**Escherichia coli rlmJ – Ribosomal RNA large subunit methyltransferase J**

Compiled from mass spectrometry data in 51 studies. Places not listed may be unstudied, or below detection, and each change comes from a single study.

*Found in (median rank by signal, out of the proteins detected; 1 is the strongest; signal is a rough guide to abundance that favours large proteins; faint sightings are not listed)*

- cultured cells (Escherichia coli with Escherichia virus T7) [no. 920 of 2700 (1 study)]
- biofilm [no. 930 of 2400 (1 study)]
- cultured cells (Escherichia coli with Piromyces finnis) [no. 760 of 1600 (1 study)]
- cultured cells [no. 870 of 1900 (45 studies, middle half 720 to 1000)]
- cultured cells (Escherichia coli with Escherichia phage hildybeyeler) [no. 1100 of 2400 (1 study)]

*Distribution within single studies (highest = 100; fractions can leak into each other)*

- fractions of cultured cells: membrane vesicles, gradient fraction 2 100, membrane vesicles, gradient fraction 10 55, membrane vesicles, gradient fraction 11 52, membrane vesicles 50, down to membrane vesicles, gradient fraction 4 20

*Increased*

- periplasmic hGH production (DsbA signal peptide) vs empty vector — Escherichia coli W3110 Δrha cells carrying a rhamnose-inducible expression vector, grown in LB — 1.6× (n=3)
- periplasmic hGH production (Hbp signal peptide) vs empty vector — Escherichia coli W3110 Δrha cells carrying a rhamnose-inducible expression vector, grown in LB — 3.4× (n=3)
- periplasmic hGH production (OmpA signal peptide) vs empty vector — Escherichia coli W3110 Δrha cells carrying a rhamnose-inducible expression vector, grown in LB — 2.3× (n=3)
- periplasmic hGH production (PhoA signal peptide) vs empty vector — Escherichia coli W3110 Δrha cells carrying a rhamnose-inducible expression vector, grown in LB — 2.1× (n=3)
- 45 min outgrowth vs stationary phase (0 min) — Escherichia coli K-12 cells growing in LB — 2.6× (n=2)
- 90 min outgrowth vs stationary phase (0 min) — Escherichia coli K-12 cells growing in LB — 4× (n=2)
- lon E240K suppressor vs rnpA49 parent, both at 30 C — Escherichia coli K-12 MG1655 cultures — 1.4× (n=2)
- 5x rnpA49 amplification vs rnpA49 parent, both at 30 C — Escherichia coli K-12 MG1655 cultures — 1.3× (n=2)
- corramycin (0.125x MIC) vs DMSO — Escherichia coli ATCC 25922 cells grown in LB to early stationary phase — 1.6× (n=4)

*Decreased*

- K4M* strain vs K4e parental strain, during mevalonate production — engineered formatotrophic Escherichia coli K4 strains carrying the mevalonate pathway plasmid — 2.3× (n=4)
- evolved K4Me1 vs K4e parental strain, during mevalonate production — engineered formatotrophic Escherichia coli K4 strains carrying the mevalonate pathway plasmid — 2.2× (n=4)
- K4M* strain vs K4e parental strain — engineered formatotrophic Escherichia coli K4 strains — 2.1× (n=3)
- evolved K4Me1 vs K4e parental strain — engineered formatotrophic Escherichia coli K4 strains — 3× (n=3)
- evolved K4Me2 vs K4e parental strain — engineered formatotrophic Escherichia coli K4 strains — 2.4× (n=3)

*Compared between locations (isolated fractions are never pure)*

- outer membrane vesicles vs parent whole bacteria — Escherichia coli cultured cells — 3.9× higher (n=3)